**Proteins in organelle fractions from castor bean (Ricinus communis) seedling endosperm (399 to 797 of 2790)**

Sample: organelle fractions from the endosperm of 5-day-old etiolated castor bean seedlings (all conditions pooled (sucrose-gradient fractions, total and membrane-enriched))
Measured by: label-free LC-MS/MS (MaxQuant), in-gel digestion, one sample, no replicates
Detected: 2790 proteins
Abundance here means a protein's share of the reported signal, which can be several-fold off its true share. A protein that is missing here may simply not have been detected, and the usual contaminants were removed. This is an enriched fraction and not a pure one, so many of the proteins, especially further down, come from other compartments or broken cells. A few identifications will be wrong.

| Symbol | Protein name | Share (%) |
| --- | --- | --- |
| RCOM_1707070 | 40S ribosomal protein S24 | 0.027 |
| RCOM_1108220 | Galactono-1,4-lactone dehydrogenase, putative | 0.027 |
| RCOM_0921740 | Chaperone clpb, putative | 0.026 |
| RCOM_1506840 | Mitochondrial pyruvate carrier | 0.026 |
| RCOM_1499570 | 40S ribosomal protein S13, putative | 0.026 |
| RCOM_0525150 | Pentatricopeptide repeat-containing protein, putative | 0.026 |
| RCOM_0623320 | Transmembrane 9 superfamily member | 0.025 |
| RCOM_1594100 | Glucose-6-phosphate isomerase | 0.025 |
| RCOM_0126290 | K Homology domain-containing protein | 0.025 |
| RCOM_1438480 | Cytochrome P450, putative | 0.025 |
| RCOM_0812150 | Cysteine protease, putative | 0.025 |
| RCOM_1178700 | 60S ribosomal protein L18, putative | 0.025 |
| RCOM_0449340 | Dynamin, putative | 0.025 |
| RCOM_0541580 | ABC-type xenobiotic transporter | 0.025 |
| RCOM_1520930 | DAG protein, chloroplast, putative | 0.025 |
| RCOM_0678910 | Pyruvate, phosphate dikinase, chloroplast, putative | 0.024 |
| RCOM_0859430 | Methyltransferase type 11 domain-containing protein | 0.024 |
| RCOM_1211460 | Transmembrane 9 superfamily member | 0.024 |
| RCOM_1435030 | ATP binding protein, putative | 0.024 |
| RCOM_0205120 | Uncharacterized protein | 0.024 |
| RCOM_0591300 | Signal peptidase complex subunit 2 | 0.024 |
| RCOM_0913560 | Glutaredoxin-dependent peroxiredoxin | 0.024 |
| RCOM_0902850 | Short-chain dehydrogenase, putative | 0.024 |
| RCOM_0700210 | NADP-dependent glyceraldehyde-3-phosphate dehydrogenase, putative | 0.023 |
| RCOM_1526800 | 60S ribosomal protein L6 | 0.023 |
| RCOM_0318590 | Auxin-induced in root cultures protein 12, putative | 0.023 |
| RCOM_1057980 | Vacuolar sorting receptor 1, putative | 0.023 |
| RCOM_0866930 | Hydroxyproline O-arabinosyltransferase 1-like | 0.023 |
| RCOM_1263960 | Calcium-transporting atpase 4, endoplasmic reticulum-type, putative | 0.023 |
| RCOM_1515330 | UTP--glucose-1-phosphate uridylyltransferase | 0.023 |
| RCOM_1438460 | transaldolase | 0.023 |
| RCOM_0926260 | 3-hydroxyisobutyryl-CoA hydrolase | 0.023 |
| RCOM_1451420 | ATP synthase subunit e, mitochondrial | 0.023 |
| RCOM_0524820 | 40S ribosomal protein S19, putative | 0.023 |
| RCOM_1122480 | Adenosine diphosphatase, putative | 0.023 |
| RCOM_0737910 | NADH-cytochrome b5 reductase | 0.023 |
| RCOM_1573500 | H(+)-exporting diphosphatase | 0.023 |
| RCOM_1296790 | Ubiquinol oxidase | 0.022 |
| RCOM_1674910 | Ras-related protein Rab7 | 0.022 |
| RCOM_1510440 | Triose phosphate/phosphate translocator, non-green plastid, chloroplast, putative | 0.022 |
| RCOM_1182950 | 60S ribosomal protein L18a | 0.022 |
| RCOM_0660930 | Triosephosphate isomerase, putative | 0.022 |
| RCOM_0754280 | Ribulose bisphosphate carboxylase small subunit | 0.022 |
| RCOM_0682590 | Ribosomal protein L19 | 0.022 |
| RCOM_1669180 | dolichyl-diphosphooligosaccharide--protein glycotransferase | 0.022 |
| RCOM_1679320 | Glyceraldehyde-3-phosphate dehydrogenase | 0.022 |
| RCOM_0454000 | fructose-bisphosphatase | 0.022 |
| RCOM_1077700 | ER membrane protein complex subunit 10 | 0.022 |
| RCOM_0397710 | ATP synthase subunit d, putative | 0.022 |
| RCOM_1749870 | Hexosyltransferase | 0.022 |
| RCOM_0997220 | Cytochrome P450, putative | 0.021 |
| RCOM_0785080 | Protein DGS1, mitochondrial | 0.021 |
| RCOM_1342610 | Ubiquinone biosynthesis protein coq-8, putative | 0.021 |
| RCOM_1593820 | Glycosyltransferase | 0.021 |
| RCOM_0024830 | 60S ribosomal protein L27a, putative | 0.021 |
| RCOM_0679150 | NADH dehydrogenase, putative | 0.021 |
| RCOM_1761870 | Cation-transporting atpase 13a1, putative | 0.021 |
| RCOM_1636080 | 2,4-dienoyl-CoA reductase, putative | 0.021 |
| nad9 | NADH dehydrogenase [ubiquinone] iron-sulfur protein 3 | 0.021 |
| RCOM_0739500 | Protein translocase, putative | 0.021 |
| RCOM_0491050 | Calcium lipid binding protein, putative | 0.021 |
| RCOM_0819610 | 40S ribosomal protein S23, putative | 0.021 |
| RCOM_1324640 | NADH dehydrogenase [ubiquinone] 1 alpha subcomplex subunit 12 | 0.021 |
| RCOM_0560080 | ATP binding protein, putative | 0.02 |
| RCOM_1049400 | Mitochondrial import inner membrane translocase subunit tim17, putative | 0.02 |
| RCOM_1620940 | Pentatricopeptide repeat-containing protein, putative | 0.02 |
| RCOM_0778510 | L-ascorbate peroxidase | 0.02 |
| RCOM_1597100 | ATP synthase subunit e, mitochondrial | 0.02 |
| RCOM_0591310 | Peroxisomal membrane protein pmp34, putative | 0.02 |
| RCOM_0339590 | ATATH9, putative | 0.02 |
| RCOM_0833830 | Minor histocompatibility antigen H13, putative | 0.02 |
| RCOM_1486000 | IAA-amino acid hydrolase ILR1, putative | 0.02 |
| RCOM_0520240 | Lon protease homolog 2, peroxisomal | 0.02 |
| RCOM_0154150 | Protein disulfide-isomerase | 0.02 |
| RCOM_1675130 | NADH-ubiquinone oxidoreductase 1, chain, putative | 0.02 |
| ycf2 | Protein Ycf2 | 0.02 |
| RCOM_0456610 | O-fucosyltransferase family protein | 0.02 |
| RCOM_1515000 | Methyltransferase | 0.02 |
| RCOM_0146080 | 1,3-beta-glucan synthase | 0.02 |
| RCOM_1057970 | Protein FATTY ACID EXPORT 3, chloroplastic | 0.02 |
| RCOM_1050370 | dolichyl-diphosphooligosaccharide--protein glycotransferase | 0.02 |
| RCOM_0693310 | Pentatricopeptide repeat-containing protein, putative | 0.019 |
| RCOM_1079910 | Lipid binding protein, putative | 0.019 |
| RCOM_1763070 | Alcohol dehydrogenase, putative | 0.019 |
| RCOM_1037110 | Cytochrome C oxidase polypeptide vib, putative | 0.019 |
| RCOM_0787580 | 60S ribosomal protein L35, putative | 0.019 |
| RCOM_0950610 | Uncharacterized protein | 0.019 |
| RCOM_0790270 | 60S ribosomal protein L7a, putative | 0.019 |
| RCOM_1471410 | Heat shock protein binding protein, putative | 0.019 |
| RCOM_1692110 | Nucleoside diphosphate kinase | 0.019 |
| RCOM_1690700 | Vacuolar ATP synthase subunit E, putative | 0.019 |
| nad1 | NADH-ubiquinone oxidoreductase chain 1 | 0.019 |
| RCOM_1593900 | Uncharacterized protein | 0.019 |
| RCOM_1269010 | Outer envelope pore protein 37, chloroplastic | 0.019 |
| RCOM_1614520 | Malic enzyme | 0.019 |
| RCOM_0566570 | Amidase, putative | 0.019 |
| RCOM_0952830 | 5-methyltetrahydropteroyltriglutamate--homocysteine S-methyltransferase | 0.019 |
| RCOM_0678080 | CNNM transmembrane domain-containing protein | 0.019 |
| RCOM_0758770 | phosphoribosylamine--glycine ligase | 0.019 |
| RCOM_0671830 | Dead box ATP-dependent RNA helicase, putative | 0.019 |
| RCOM_1288500 | CSC1-like protein ERD4 | 0.019 |
| RCOM_1382150 | Pinin, putative | 0.019 |
| RCOM_1674090 | Late embryogenesis abundant, putative | 0.019 |
| RCOM_1930180 | H(+)-exporting diphosphatase | 0.019 |
| RCOM_0905660 | Tumor suppressor candidate, putative | 0.019 |
| RCOM_1574610 | Cell division protein ftsH, putative | 0.019 |
| RCOM_1594730 | Pentatricopeptide repeat-containing protein, putative | 0.019 |
| RCOM_1439900 | Protein translocase, putative | 0.019 |
| RCOM_1597110 | ATRAD3, putative | 0.019 |
| RCOM_1034990 | Annexin | 0.019 |
| RCOM_0836350 | 60S ribosomal protein L34, putative | 0.018 |
| RCOM_1323170 | phosphoglycerate mutase (2,3-diphosphoglycerate-independent) | 0.018 |
| RCOM_0126140 | Mce/MlaD domain-containing protein | 0.018 |
| RCOM_0239110 | alpha-1,2-Mannosidase | 0.018 |
| RCOM_0153900 | 60S ribosomal protein L12, putative | 0.018 |
| RCOM_1447130 | Uncharacterized protein | 0.018 |
| RCOM_1355070 | Transitional endoplasmic reticulum ATPase, putative | 0.018 |
| RCOM_0646250 | Acetyl-CoA carboxylase, putative | 0.017 |
| RCOM_1018600 | O-fucosyltransferase family protein | 0.017 |
| RCOM_1347720 | Protein disulfide isomerase, putative | 0.017 |
| RCOM_0417600 | Alanine transaminase, putative | 0.017 |
| RCOM_1064510 | RNA binding protein, putative | 0.017 |
| RCOM_0908990 | 40S ribosomal protein S15, putative | 0.017 |
| cyp1 | Peptidyl-prolyl cis-trans isomerase | 0.017 |
| RCOM_0760970 | Pentatricopeptide repeat-containing protein, putative | 0.017 |
| RCOM_1431020 | Signal peptidase complex subunit 3 | 0.017 |
| RCOM_1466370 | Heat shock protein, putative | 0.017 |
| RCOM_1166900 | 40S ribosomal protein S7 | 0.017 |
| RCOM_1324380 | Phospholipid scramblase | 0.017 |
| P08824 | RuBisCO large subunit-binding protein subunit alpha | 0.017 |
| RCOM_0706760 | 40S ribosomal protein S3, putative | 0.017 |
| RCOM_0982250 | Zeamatin, putative | 0.017 |
| RCOM_0837780 | Transmembrane emp24 domain-containing protein 10, putative | 0.017 |
| RCOM_0311770 | Chaperonin-60kD, ch60, putative | 0.017 |
| RCOM_1591120 | Uncharacterized protein | 0.016 |
| RCOM_0945540 | Uncharacterized protein | 0.016 |
| RCOM_0794390 | Cytochrome P450, putative | 0.016 |
| RCOM_1052360 | Aspartate aminotransferase | 0.016 |
| RCOM_0634260 | ATRAD3 | 0.016 |
| RCOM_0646490 | Nucleolar protein nop56, putative | 0.016 |
| RCOM_0991600 | NADH-ubiquinone oxidoreductase 24 kD subunit, putative | 0.016 |
| RCOM_0477800 | Mitochondrial translational initiation factor, putative | 0.016 |
| RCOM_1166150 | Outer envelope pore protein 16, chloroplastic | 0.016 |
| RCOM_0669360 | ER membrane protein complex subunit 3 | 0.016 |
| RCOM_1570200 | Phytoene dehydrogenase, putative | 0.016 |
| RCOM_2145580 | 60S ribosomal protein L16, putative | 0.016 |
| RCOM_1683290 | SPX domain-containing protein | 0.016 |
| RCOM_1498580 | Peptidase, putative | 0.016 |
| RCOM_0961200 | Peroxidase | 0.015 |
| RCOM_1030610 | V-type proton ATPase proteolipid subunit | 0.015 |
| RCOM_0618390 | Cytochrome c, putative | 0.015 |
| RCOM_1095760 | Sphingosine kinase, putative | 0.015 |
| RCOM_0373640 | Insulin-degrading enzyme, putative | 0.015 |
| RCOM_1242840 | Pentatricopeptide repeat-containing protein, putative | 0.015 |
| RCOM_1313630 | Lung seven transmembrane receptor, putative | 0.015 |
| RCOM_0261790 | Protein disulfide isomerase, putative | 0.015 |
| RCOM_0610060 | Metalloprotease m41 ftsh, putative | 0.015 |
| RCOM_0891750 | Catalytic, putative | 0.015 |
| RCOM_1048210 | 60S ribosomal protein L28, putative | 0.015 |
| RCOM_0469590 | 60S ribosomal protein L35, putative | 0.015 |
| RCOM_1500350 | BAG domain-containing protein | 0.015 |
| RCOM_0554440 | Acyl-coenzyme A oxidase | 0.015 |
| RCOM_0782740 | Aconitate hydratase | 0.015 |
| RCOM_0086620 | fructose-bisphosphatase | 0.015 |
| RCOM_1431640 | AB hydrolase-1 domain-containing protein | 0.015 |
| RCOM_1381640 | Methyltransf_11 domain-containing protein | 0.015 |
| RCOM_0546720 | GrpE protein homolog | 0.015 |
| RCOM_1451960 | NADH dehydrogenase, putative | 0.015 |
| RCOM_0195650 | Multicopper oxidase, putative | 0.015 |
| RCOM_1014850 | Ketol-acid reductoisomerase | 0.015 |
| RCOM_1380990 | Molybdate-anion transporter | 0.015 |
| RCOM_1016730 | Cytochrome P450, putative | 0.015 |
| RCOM_1677230 | Sulfite reductase, putative | 0.015 |
| RCOM_0138590 | Alcohol dehydrogenase, putative | 0.015 |
| RCOM_1464220 | Phospholipid-transporting ATPase | 0.014 |
| RCOM_0628900 | phosphoglucomutase (alpha-D-glucose-1,6-bisphosphate-dependent) | 0.014 |
| RCOM_1447140 | Oligopeptide transporter, putative | 0.014 |
| RCOM_0684750 | (S)-2-hydroxy-acid oxidase | 0.014 |
| RCOM_0522630 | Coated vesicle membrane protein, putative | 0.014 |
| RCOM_0634780 | 60S ribosomal protein L32, putative | 0.014 |
| RCOM_2071710 | AAA+ ATPase domain-containing protein | 0.014 |
| RCOM_1450680 | NADH dehydrogenase [ubiquinone] 1 beta subcomplex subunit 9 | 0.014 |
| RCOM_0233730 | Ribulose bisphosphate carboxylase/oxygenase activase, chloroplastic | 0.014 |
| RCOM_1031900 | Aminoacylase-1, putative | 0.014 |
| RCOM_1281740 | F1F0-ATPase inhibitor protein | 0.014 |
| PDAT1-1 | Phosphatidylcholine: Diacylglycerol Acyltransferase | 0.014 |
| RCOM_0659450 | 3-hydroxyisobutyryl-CoA hydrolase | 0.014 |
| RCOM_0951470 | Aldehyde oxidase, putative | 0.014 |
| RCOM_1578520 | Protein RETICULATA-RELATED 4, chloroplastic-like | 0.014 |
| RCOM_0612510 | Peptidyl-prolyl cis-trans isomerase | 0.014 |
| RCOM_0522410 | Mitochondrial import inner membrane translocase subunit TIM50 | 0.014 |
| RCOM_0779290 | Aldehyde dehydrogenase, putative | 0.013 |
| RCOM_0230710 | oligopeptidase A | 0.013 |
| RCOM_0819460 | Mitochondrial 60S ribosomal protein L2, putative | 0.013 |
| RCOM_0855230 | Multidrug resistance protein 1, 2, putative | 0.013 |
| RCOM_0535560 | V-type proton ATPase subunit | 0.013 |
| RCOM_1589470 | Cysteine protease, putative | 0.013 |
| RCOM_0085710 | Protein SSUH2 homolog | 0.013 |
| RCOM_0610080 | Glycogenin, putative | 0.013 |
| RCOM_0406990 | UDP-glucose glycoprotein:glucosyltransferase, putative | 0.013 |
| RCOM_1601900 | Outer envelope pore protein 21, chloroplastic | 0.013 |
| RCOM_0532540 | Pentatricopeptide repeat-containing protein, putative | 0.013 |
| RCOM_0030540 | Alpha-glucosidase, putative | 0.013 |
| RCOM_1427870 | 40S ribosomal protein S3a | 0.013 |
| RCOM_0606160 | Mitochondrial proton/calcium exchanger protein | 0.013 |
| GPAT9 | Glycerol-3-phosphate acyltransferase | 0.013 |
| RCOM_1192780 | Cell division protein ftsH, putative | 0.013 |
| RCOM_0711880 | Cysteine protease, putative | 0.013 |
| RCOM_1312290 | Glutamine-dependent NAD(+) synthetase | 0.013 |
| RCOM_1584620 | Tubulin alpha chain | 0.013 |
| RCOM_0566120 | ERAD-associated E3 ubiquitin-protein ligase component HRD3A | 0.012 |
| RCOM_1692380 | Cell division protein ftsH, putative | 0.012 |
| RCOM_1095740 | Isocitrate dehydrogenase | 0.012 |
| RCOM_0297810 | Nonspecific lipid-transfer protein B, putative | 0.012 |
| RCOM_1153850 | Heavy metal cation transport atpase, putative | 0.012 |
| RCOM_1076790 | Pentatricopeptide repeat-containing protein, putative | 0.012 |
| RCOM_0580190 | 60S ribosomal protein L26, putative | 0.012 |
| RCOM_1392520 | Uro-adherence factor A, putative | 0.012 |
| RCOM_1553260 | Long-chain-fatty-acid CoA ligase, putative | 0.012 |
| RCOM_1460050 | ATP synthase epsilon chain, mitochondrial, putative | 0.012 |
| RCOM_1225960 | Aspartic proteinase, putative | 0.012 |
| RCOM_1582170 | 40S ribosomal protein S10, putative | 0.012 |
| RCOM_0511560 | Protein disulfide isomerase, putative | 0.012 |
| RCOM_1447530 | 40S ribosomal protein S25 | 0.012 |
| RCOM_1580380 | ATP-dependent peptidase, putative | 0.012 |
| RCOM_1212050 | Glucose-1-phosphate adenylyltransferase | 0.011 |
| RCOM_1507830 | Uncharacterized protein | 0.011 |
| RCOM_1213600 | Mitochondrial import inner membrane translocase subunit tim44, putative | 0.011 |
| RCOM_0026260 | ATP binding protein, putative | 0.011 |
| RCOM_0465830 | 30S ribosomal protein S8, putative | 0.011 |
| RCOM_0553210 | Xaa-pro aminopeptidase, putative | 0.011 |
| RCOM_0392150 | Ptm1, putative | 0.011 |
| RCOM_0436130 | 50S ribosomal protein L1p, putative | 0.011 |
| RCOM_0673570 | Heat shock 70 kDa protein, putative | 0.011 |
| RCOM_1609670 | Uncharacterized protein | 0.011 |
| RCOM_1445580 | V-type proton ATPase subunit C | 0.011 |
| RCOM_0897640 | Cytochrome C1, putative | 0.011 |
| RCOM_1121830 | glucan endo-1,3-beta-D-glucosidase | 0.011 |
| RCOM_1032120 | Uncharacterized protein | 0.011 |
| RCOM_0115820 | UDP-glucuronate decarboxylase | 0.011 |
| RCOM_0282830 | Cmp-2-keto-3-deoctulosonate (Cmp-kdo) cytidyltransferase, putative | 0.011 |
| RCOM_0262240 | Adenosine kinase | 0.011 |
| RCOM_1447150 | Uncharacterized protein | 0.011 |
| RCOM_0600390 | Alpha-1,3-mannosyl-glycoprotein 2-beta-N-acetylglucosaminyltransferase | 0.011 |
| RCOM_0542340 | Mitochondrial import receptor subunit TOM9-2 | 0.011 |
| RCOM_1501440 | Ubiquinol-cytochrome c chaperone domain-containing protein | 0.011 |
| RCOM_1552910 | Selenium-binding protein, putative | 0.011 |
| RCOM_1499710 | 40S ribosomal protein S20, putative | 0.011 |
| RCOM_1194170 | Uncharacterized protein | 0.011 |
| RCOM_0825430 | Nodulation receptor kinase, putative | 0.011 |
| RCOM_1213570 | Legumin A, putative | 0.011 |
| RCOM_0919940 | NAD(P)-binding domain-containing protein | 0.011 |
| RCOM_0530750 | Peptidyl serine alpha-galactosyltransferase | 0.011 |
| RCOM_0840480 | 60S ribosomal protein L24, putative | 0.011 |
| RCOM_1615770 | Aquaporin PIP1.3, putative | 0.011 |
| RCOM_1444030 | Potassium transporter | 0.011 |
| PIP2:2 | Aquaporin PIP2.2, putative | 0.011 |
| RCOM_0523350 | Major allergen Pru ar, putative | 0.011 |
| RCOM_0855050 | DUF7906 domain-containing protein | 0.01 |
| RCOM_0723170 | Ribosomal protein L5, putative | 0.01 |
| RCOM_1585620 | Transferase, transferring glycosyl groups, putative | 0.01 |
| RCOM_0723560 | Carbonyl reductase, putative | 0.01 |
| RCOM_0164820 | Dihydroorotate dehydrogenase (quinone), mitochondrial | 0.01 |
| RCOM_0189880 | 50S ribosomal protein L23, chloroplastic | 0.01 |
| RCOM_0847630 | GYF domain-containing protein | 0.01 |
| RCOM_1095880 | NADH:ubiquinone reductase (non-electrogenic) | 0.01 |
| RCOM_0498670 | Sedoheptulose-1,7-bisphosphatase, chloroplast, putative | 0.01 |
| RCOM_0521900 | FAS1 domain-containing protein | 0.01 |
| RCOM_0338870 | cysteine desulfurase | 0.01 |
| RCOM_1057990 | Ptm1, putative | 0.01 |
| RCOM_1034540 | Endoplasmic reticulum-Golgi intermediate compartment protein, putative | 0.01 |
| RCOM_1399490 | Nutrient reservoir, putative | 0.01 |
| RCOM_1585610 | S-adenosylmethionine-dependent methyltransferase | 0.01 |
| RCOM_0364940 | Methylenetetrahydrofolate reductase | 0.01 |
| RCOM_0759150 | 60S ribosomal protein L3, putative | 0.0099 |
| RCOM_1608580 | Non-specific lipid-transfer protein | 0.0099 |
| RCOM_0461620 | Histone H4 | 0.0099 |
| FAD2 | Delta(12) fatty acid desaturase | 0.0098 |
| RCOM_0460570 | Potassium transporter | 0.0098 |
| RCOM_1039110 | Glucose-6-phosphate isomerase | 0.0098 |
| RCOM_0498290 | 60S ribosomal protein L35a, putative | 0.0097 |
| RCOM_0856160 | Vacuolar protein sorting-associated protein, putative | 0.0097 |
| RCOM_0422010 | 50S ribosomal protein L22, chloroplastic | 0.0097 |
| RCOM_1113970 | Ubiquinol-cytochrome c reductase complex ubiquinone-binding protein QP-C, putative | 0.0097 |
| RCOM_0451740 | Kinesin light chain | 0.0096 |
| RCOM_0991550 | Interferon-induced guanylate-binding protein, putative | 0.0096 |
| RCOM_0821410 | 2-oxoglutarate/malate translocator, chloroplast, putative | 0.0096 |
| RCOM_0536850 | 40S ribosomal protein S12 | 0.0096 |
| RCOM_1052670 | Mpv17, putative | 0.0096 |
| RCOM_0154130 | Uncharacterized protein | 0.0096 |
| RCOM_0602350 | Reticulon-like protein | 0.0095 |
| RCOM_1569850 | NAD(P)-binding domain-containing protein | 0.0095 |
| RCOM_0993540 | threonine--tRNA ligase | 0.0095 |
| RCOM_0569510 | SURF1-like protein | 0.0094 |
| RCOM_1723190 | Tetraspanin | 0.0094 |
| RCOM_1452470 | Exoenzymes regulatory protein aepA, putative | 0.0094 |
| RCOM_0473920 | Carboxypeptidase | 0.0094 |
| RCOM_0913490 | ATP-dependent (S)-NAD(P)H-hydrate dehydratase | 0.0093 |
| RCOM_0988350 | Isocitrate dehydrogenase | 0.0093 |
| RCOM_1347460 | DUF4149 domain-containing protein | 0.0093 |
| RCOM_1339960 | Cation efflux protein/ zinc transporter, putative | 0.0093 |
| RCOM_1574030 | Glyceraldehyde-3-phosphate dehydrogenase | 0.0093 |
| RCOM_0771530 | glucan endo-1,3-beta-D-glucosidase | 0.0093 |
| RCOM_1020320 | PMP, putative | 0.0093 |
| RCOM_1574740 | Sulfurtransferase | 0.0092 |
| RCOM_0146290 | 1,3-beta-glucan synthase | 0.0092 |
| RCOM_1589330 | Mannose-P-dolichol utilization defect 1 protein homolog | 0.0092 |
| RCOM_0423490 | ABC-type xenobiotic transporter | 0.0091 |
| RCOM_1678530 | 50S ribosomal protein L13, putative | 0.009 |
| RCOM_1080390 | Uncharacterized protein | 0.009 |
| RCOM_0714600 | Transmembrane protein 70, mitochondrial | 0.009 |
| RCOM_0440960 | Expressed protein, putative | 0.009 |
| RCOM_1719210 | GPI transamidase component PIG-S | 0.009 |
| RCOM_0342690 | Uncharacterized protein | 0.0089 |
| RCOM_0499120 | Legumin A, putative | 0.0089 |
| RCOM_0925020 | GTP-binding nuclear protein | 0.0089 |
| RCOM_1610700 | 14 kDa proline-rich protein DC2.15, putative | 0.0089 |
| RCOM_0899650 | Small heat-shock protein, putative | 0.0089 |
| RCOM_0899010 | signal peptidase I | 0.0088 |
| RCOM_0980870 | Heat shock 70 kDa protein, putative | 0.0088 |
| RCOM_1680510 | Aminomethyltransferase, putative | 0.0088 |
| RCOM_0798270 | Ferrochelatase | 0.0087 |
| RCOM_0502070 | 40S ribosomal protein S17, putative | 0.0087 |
| RCOM_0422880 | D-lactate dehydrogenase, putative | 0.0087 |
| RCOM_0654790 | Mitochondrial import inner membrane translocase subunit tim23, putative | 0.0087 |
| RCOM_1174400 | Voltage-dependent L-type calcium channel, putative | 0.0086 |
| RCOM_1062980 | Transmembrane protein 184C | 0.0086 |
| RCOM_1598650 | Prostaglandin E synthase 2 | 0.0086 |
| RCOM_0868300 | Extensin-3, putative | 0.0086 |
| RCOM_1389230 | Altered inheritance of mitochondria protein 24, mitochondrial | 0.0085 |
| RCOM_0899520 | Phospholipase D | 0.0085 |
| RCOM_0872890 | Adipocyte plasma membrane-associated protein, putative | 0.0085 |
| RCOM_0763710 | Protease C56, putative | 0.0084 |
| RCOM_1445440 | Aspartokinase | 0.0084 |
| RCOM_1037090 | 14-3-3 protein, putative | 0.0084 |
| RCOM_1178040 | Uncharacterized protein | 0.0083 |
| RCOM_0268590 | Cytochrome C oxidase assembly protein cox15, putative | 0.0083 |
| RCOM_1679960 | Amine oxidase | 0.0083 |
| RCOM_0801990 | Tonoplast intrinsic protein, putative | 0.0083 |
| RCOM_1726160 | Sugar transporter, putative | 0.0083 |
| RCOM_1689390 | 50S ribosomal protein L25, putative | 0.0082 |
| RCOM_1206840 | Synaptic glycoprotein SC2, putative | 0.0082 |
| RCOM_0312590 | Uncharacterized protein | 0.0082 |
| RCOM_0541910 | Xyloglucan galactosyltransferase KATAMARI1, putative | 0.0082 |
| RCOM_0554410 | GTP-binding protein typa/bipa, putative | 0.0082 |
| RCOM_1258270 | Short chain alcohol dehydrogenase, putative | 0.0082 |
| RCOM_0783110 | Phospholipase D | 0.0082 |
| RCOM_1691110 | Centromeric protein E, putative | 0.0081 |
| RCOM_1587560 | Calcium-transporting ATPase | 0.0081 |
| RCOM_1526580 | Chaperone protein DNAj, putative | 0.0081 |
| RCOM_0542800 | 60S ribosomal protein L23, putative | 0.0081 |
| RCOM_0058250 | FAS1 domain-containing protein | 0.008 |
| RCOM_1324650 | Sugar transporter, putative | 0.008 |
| RCOM_0977310 | ATP synthase subunit beta vacuolar, putative | 0.0079 |
| RCOM_0764870 | Microsomal glutathione s-transferase, putative | 0.0079 |
| RCOM_0059880 | Uncharacterized protein | 0.0079 |
| RCOM_0662390 | Acyl-CoA oxidase, putative | 0.0078 |
| RCOM_1173290 | Phospholipid-transporting ATPase | 0.0078 |
| RCOM_1578950 | Phosphotransferase | 0.0078 |
| RCOM_0466040 | WAT1-related protein | 0.0078 |
| RCOM_1176940 | Serine palmitoyltransferase I, putative | 0.0078 |
| RCOM_1517490 | 30S ribosomal protein S5, putative | 0.0078 |
| RCOM_0447050 | Pentatricopeptide repeat-containing protein | 0.0078 |
| RCOM_0373880 | Uncharacterized protein | 0.0078 |
| RCOM_1213440 | O-fucosyltransferase family protein | 0.0078 |
| RCOM_1316620 | Dolichyl-diphosphooligosaccharide--protein glycosyltransferase subunit DAD1 | 0.0078 |
| RCOM_0341930 | V-type proton ATPase subunit S1/VOA1 transmembrane domain-containing protein | 0.0077 |
| RCOM_0920860 | Transmembrane protein | 0.0077 |
| rps7 | Ribosomal protein S7 | 0.0077 |
| RCOM_0995420 | Uncharacterized protein | 0.0077 |
| RCOM_0787180 | Protein MSP1, putative | 0.0077 |
| RCOM_0678350 | Glutamine synthetase | 0.0077 |
| RCOM_1106600 | Cytochrome P450, putative | 0.0076 |
| RCOM_1302160 | alpha-1,2-Mannosidase | 0.0076 |
| RCOM_1601160 | Hedgehog receptor, putative | 0.0076 |
| RCOM_0713440 | Mitochondrial carrier protein, putative | 0.0076 |
| RCOM_0797430 | Hexosyltransferase | 0.0075 |
| RCOM_0876620 | Hexosyltransferase | 0.0075 |
| RCOM_0782750 | Prolyl 4-hydroxylase alpha subunit, putative | 0.0075 |
| RCOM_0905260 | Pentatricopeptide repeat-containing protein, putative | 0.0075 |
| RCOM_0523510 | Serine hydroxymethyltransferase | 0.0074 |
| RCOM_1596210 | V-type proton ATPase subunit a | 0.0074 |
| cox1 | Cytochrome c oxidase subunit 1 | 0.0074 |
| RCOM_0158670 | Strictosidine synthase, putative | 0.0074 |
| RCOM_0684810 | (S)-2-hydroxy-acid oxidase | 0.0074 |
| RCOM_0175340 | Zinc finger protein, putative | 0.0073 |
| RCOM_1386000 | Cell elongation protein diminuto, putative | 0.0073 |
| RCOM_0624110 | Neutral alpha-glucosidase ab, putative | 0.0073 |
| RCOM_0265650 | Endoplasmic reticulum-Golgi intermediate compartment protein, putative | 0.0073 |
| RCOM_0559400 | Shwachman-Bodian-Diamond syndrome protein, putative | 0.0073 |
| RCOM_0624680 | V-type proton ATPase subunit a | 0.0073 |
| RCOM_1381600 | Transaminase mtnE, putative | 0.0072 |
| RCOM_0680680 | Uncharacterized protein | 0.0072 |
| RCOM_1596560 | Heat shock protein binding protein, putative | 0.0072 |
| RCOM_0072550 | N-acylneuraminate-9-phosphatase, putative | 0.0072 |
| EFTS | Elongation factor Ts, mitochondrial | 0.0071 |
| RCOM_1271670 | non-reducing end alpha-L-arabinofuranosidase | 0.0071 |
| RCOM_0341320 | Mannosyltransferase | 0.0071 |
| RCOM_0711020 | Ubiquinone biosynthesis protein | 0.0071 |